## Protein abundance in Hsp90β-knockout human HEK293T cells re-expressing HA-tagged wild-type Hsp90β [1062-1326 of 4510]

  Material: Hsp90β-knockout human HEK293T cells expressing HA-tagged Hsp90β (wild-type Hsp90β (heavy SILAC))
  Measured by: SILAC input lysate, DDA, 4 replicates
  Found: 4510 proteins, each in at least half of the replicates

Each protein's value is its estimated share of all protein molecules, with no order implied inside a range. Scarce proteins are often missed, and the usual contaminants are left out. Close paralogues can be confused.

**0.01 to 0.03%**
AAMP [Q13685]; ACOT7 [O00154]; ACSL3 [O95573]; ADISSP [Q9GZN8]; AHCYL1 [O43865]; AK4 [P27144]; ALDH1A2 [O94788]; ALDOC [P09972]; API5 [Q9BZZ5]; APMAP [Q9HDC9]; ARMT1 [Q9H993]; ARPC2 [O15144]; ATAD3A [Q9NVI7]; ATP1B1 [P05026]; ATP6V1B2 [P21281]; ATP6V1F [Q16864]; BAG2 [O95816]; BCAS2 [O75934]; BPNT1 [O95861]; BRK1 [Q8WUW1]; CBFB [Q13951]; CD81 [P60033]; CD99 [P14209]; CDC123 [O75794]; CHCHD2/CHCHD2P9 [Q9Y6H1]; CHMP5 [Q9NZZ3].
CIAO1 [O76071]; COMMD2 [Q86X83]; COPS5 [Q92905]; COX7C [P15954]; COX8A [P10176]; CRYZ [Q08257]; CSNK2A2 [P19784]; CTNNA1 [P35221]; CYRIB [Q9NUQ9]; CZIB [Q9NWV4]; DAD1 [P61803]; DCPS [Q96C86]; DDX3X/DDX3Y [O00571]; DHRS7 [Q9Y394]; DIS3 [Q9Y2L1]; DLAT [P10515]; DNAJC9 [Q8WXX5]; DNM1L [O00429]; DPM3 [Q9P2X0]; DR1 [Q01658]; DYNLL1 [P63167]; EIF2S2 [P20042]; EIF3J [O75822]; EIF5 [P55010]; EIF5B [O60841]; EMC7 [Q9NPA0].
EMD [P50402]; ERO1A [Q96HE7]; FADD [Q13158]; FAM136A [Q96C01]; GABARAPL2 [P60520]; GALK1 [P51570]; GNB1 [P62873]; GRSF1 [Q12849]; GTF2I [P78347]; H2AZ2/H2AZ1 [Q71UI9]; H3BN98 (40S ribosomal protein S15a); HDAC2 [Q92769]; HDLBP [Q00341]; HEXB [P07686]; HLA-C [P10321]; HSD17B4 [P51659]; IDE [P14735]; IDH3B [O43837]; IQGAP1 [P46940]; ISOC1 [Q96CN7]; ITGB1 [P05556]; KGD4 [P82909]; KPNA6 [O60684]; LAMTOR3 [Q9UHA4]; LETM1 [O95202]; LRPAP1 [P30533].
MAPK14 [Q16539]; MARCKSL1 [P49006]; MATR3 [P43243]; MOB1A/MOB1B [Q9H8S9]; MPC1 [Q9Y5U8]; MPI [P34949]; MRPL41 [Q8IXM3]; MRPL54 [Q6P161]; MRPS17 [Q9Y2R5]; MRPS7 [Q9Y2R9]; MTDH [Q86UE4]; MTX2 [O75431]; NCAPD2 [Q15021]; NDUFAF2 [Q8N183]; NDUFAF3 [Q9BU61]; NDUFB1 [O75438]; NDUFB9 [Q9Y6M9]; NDUFS2 [O75306]; NDUFS5 [O43920]; NEDD8 [F8VSA6]; NENF [Q9UMX5]; NONO [Q15233]; NQO2 [P16083]; NRAS [P01111]; NSF [P46459]; NTMT1 [Q9BV86].
NUDT1 [P36639]; NUP43 [Q8NFH3]; OCIAD1 [Q9NX40]; OSTF1 [Q92882]; PABPC4 [Q13310]; PARP1 [P09874]; PFKP [Q01813]; POLDIP2 [Q9Y2S7]; POR [P16435]; PPP1R7 [Q15435]; PSPH [P78330]; PTPN11 [Q06124]; QPRT [Q15274]; RAB32 [Q13637]; RAP1GDS1 [P52306]; RBM12 [Q9NTZ6]; RBP1 [P09455]; RCC2 [Q9P258]; RCN2 [Q14257]; REEP5 [Q00765]; REXO2 [Q9Y3B8]; RFC4 [P35249]; RGS10 [O43665]; RHOC [P08134]; RPA3 [P35244]; RWDD1 [Q9H446].
SAR1B [Q9Y6B6]; SDF4 [Q9BRK5]; SEC23A [Q15436]; SEC23IP [Q9Y6Y8]; SEC31A [O94979]; SF3B4 [Q15427]; SFN [P31947]; SLC25A24 [Q6NUK1]; SLK [Q9H2G2]; SMC2 [O95347]; SNU13 [P55769]; SORD [Q00796]; SPTAN1 [Q13813]; SRSF6 [Q13247]; TBCB [Q99426]; TES [Q9UGI8]; TFRC [P02786]; TIGAR [Q9NQ88]; TM9SF3 [Q9HD45]; TMED5 [Q9Y3A6]; TMEM33 [P57088]; TMPO [P42166]; TPD52L1 [Q16890]; TPR [P12270]; TSNAX [Q99598]; TSPAN3 [O60637].
UBA6 [A0AVT1]; UBE2V2 [Q15819]; UBL4A [P11441]; UBQLN2 [Q9UHD9]; UGDH [O60701]; UGP2 [Q16851]; UMPS [P11172]; VPS26A [O75436]; VPS35 [Q96QK1]; WBP2 [Q969T9]; XPNPEP1 [Q9NQW7]; YTHDF2 [Q9Y5A9].

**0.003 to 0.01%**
ABHD10 [Q9NUJ1]; ACBD3 [Q9H3P7]; ACTL6A [O96019]; ACYP1 [P07311]; ALDH9A1 [P49189]; ARPC1A [E9PF58]; ARPC4 [P59998]; ATL3 [Q6DD88]; ATP6V0D1 [P61421]; BID [P55957].
CIRBP [Q14011]; CMC1 [Q7Z7K0]; CNDP2 [Q96KP4]; CPNE1 [Q99829]; CSDE1 [O75534]; CSTF2 [P33240]; CTNNB1 [P35222]; CTNND1 [O60716]; DBNL [Q9UJU6]; DCTN3 [O75935].
DCUN1D5 [Q9BTE7]; DCXR [Q7Z4W1]; DDB1 [Q16531]; DDX19A [Q9NUU7]; DEGS1 [O15121]; DHCR24 [Q15392]; DHFR [P00374]; DIAPH1 [O60610]; EIF1B [O60739]; ELAC2 [Q9BQ52].
EPHX1 [P07099]; ERGIC1 [Q969X5]; ESYT1 [Q9BSJ8]; EXOSC4 [Q9NPD3]; FKBP5 [Q13451]; GATC [O43716]; GINS4 [Q9BRT9]; GYG1 [P46976]; HIKESHI [Q53FT3]; HMGN5 [P82970].
HNRNPC [P07910]; HNRNPH2 [P55795]; IPO4 [Q8TEX9]; ISOC2 [Q96AB3]; JMJD6 [Q6NYC1]; LAGE3 [Q14657]; LASP1 [Q14847]; LBR [Q14739]; MCRIP1 [C9JLW8]; MICOS10 [Q5TGZ0].
MMAB [Q96EY8]; MRFAP1 [Q9Y605]; MRPL16 [Q9NX20]; MRPL43 [Q8N983]; MRPL52 [Q86TS9]; MRPS31 [Q92665]; MRPS35 [P82673]; MYH10 [P35580]; NCAPH [Q15003]; NPC2 [P61916].
NUCB2 [P80303]; NUDT21 [O43809]; NUP62 [P37198]; OXCT1 [P55809]; PAIP2 [Q9BPZ3]; PBK [Q96KB5]; PDCD4 [Q53EL6]; PDCD6 [O75340]; PDLIM5 [Q96HC4]; PGM3 [O95394].
PMPCA [Q10713]; PMPCB [O75439]; PPP5C [P53041]; PRKDC [P78527]; PRMT1 [Q99873]; PRPSAP1 [Q14558]; PTPA [Q15257]; RAB1A [P62820]; RNPEP [Q9H4A4]; SAMHD1 [Q9Y3Z3].
SARNP [P82979]; SCO1 [O75880]; SEPTIN9 [Q9UHD8]; SF3B3 [Q15393]; SLC25A13 [Q9UJS0]; SNAPIN [O95295]; SNRPC [P09234]; SRP68 [Q9UHB9]; TMCO1 [Q9UM00]; TMEM109 [Q9BVC6].
TSFM [P43897]; TWF2 [Q6IBS0]; UBE2E2/UBE2E3 [Q96LR5]; UBE2T [Q9NPD8]; UBL5 [Q9BZL1]; UBLCP1 [Q8WVY7]; UBXN7 [O94888].